**LOC100813706 (FAD-binding PCMH-type domain-containing protein) in Glycine max**

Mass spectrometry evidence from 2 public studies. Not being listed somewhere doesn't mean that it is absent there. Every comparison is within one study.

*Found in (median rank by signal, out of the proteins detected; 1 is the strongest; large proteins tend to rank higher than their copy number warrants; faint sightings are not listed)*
- root | #1400 of 5500 (1 study)
- leaf | #2400 of 7200 (1 study)

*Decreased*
- flooding (2 days) vs non-flooded, in wild type, in roots including hypocotyl of 4-day-old soybean seedlings, cultivar Enrei: 3.3-fold (n=3)
- flooding (2 days) vs non-flooded, in mutant line, in roots including hypocotyl of 4-day-old soybean seedlings, flooding-tolerant mutant line: 2.3-fold (n=3)